**CG8578 (CG8578, isoform A), Drosophila melanogaster**

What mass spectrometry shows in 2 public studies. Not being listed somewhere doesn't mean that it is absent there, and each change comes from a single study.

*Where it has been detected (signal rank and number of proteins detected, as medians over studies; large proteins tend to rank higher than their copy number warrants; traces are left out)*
S2R+ cells: #1900 of 4200 (1 study)

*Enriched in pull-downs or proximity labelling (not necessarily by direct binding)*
cytosolic V5-TurboID vs lacZ without TurboID — NeutrAvidin pull-downs of biotinylated proteins from fat body of Drosophila melanogaster larvae 6 h after wing imaginal disc ablation — quantified only in cytosolic V5-TurboID (n=3)
cytosolic V5-TurboID vs lacZ without TurboID — NeutrAvidin pull-downs of biotinylated proteins from fat body of Drosophila melanogaster larvae 0 h after wing imaginal disc ablation — quantified only in cytosolic V5-TurboID (n=3)
cytosolic V5-TurboID vs lacZ without TurboID — NeutrAvidin pull-downs of biotinylated proteins from fat body of non-ablated Drosophila melanogaster larvae, sampled at the 0 h time point — quantified only in cytosolic V5-TurboID (n=3)